## Homo sapiens TREM2, Triggering receptor expressed on myeloid cells 2 [Q9NZC2]

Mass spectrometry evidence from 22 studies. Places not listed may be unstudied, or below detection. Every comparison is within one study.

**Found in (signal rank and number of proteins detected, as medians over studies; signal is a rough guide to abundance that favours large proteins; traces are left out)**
• cerebrospinal fluid  #520 of 870 (11 studies, middle half 460 to 690)
• microglia  #2000 of 7200 (1 study)
• amniotic fluid  #1000 of 1800 (1 study)
• iPSC-derived macrophages  #3800 of 9100 (1 study)
• monocyte-derived macrophages  #3500 of 5700 (3 studies, 2800 to 3800)

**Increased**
• PMA-differentiated human THP-1 macrophages vs human THP-1 cells; PMA-differentiated M0 macrophages vs undifferentiated THP-1 monocytes: quantified only in M0 (n=3)

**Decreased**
• macrophages differentiated from human induced pluripotent stem cells; IFNγ plus LPS vs IL-4 (48 h): quantified only in M2 IL-4 (n=3)
• human iPSC-derived macrophages (KOLF2 line) differentiated in culture; LPS (6 h) vs unstimulated: 2.2-fold (n=3)
• human iPSC-derived macrophages (KOLF2 line) differentiated in culture; LPS (24 h) vs unstimulated: 4.2-fold (n=3)
• early-stage non-small cell lung cancer tumours; large cell neuroendocrine carcinoma vs adenocarcinoma: 1.4-fold (n=10)
• human monocyte-derived dendritic cells differentiated in culture from blood monocytes; LPS (1 h) vs untreated: 2.1-fold (n=5)
• human monocyte-derived dendritic cells differentiated in culture from blood monocytes; LPS (4 h) vs untreated: 2.7-fold (n=5)
• in vitro polarized macrophages derived from blood monocytes of healthy donors; M1 polarization (LPS + IFN-gamma) vs M2 polarization (IL-4 + IL-13): quantified only in M2 macrophages (n=3)
• PMA-differentiated human THP-1 macrophages; LPS + IFNγ (48 h) vs PBS control: 24-fold (n=4)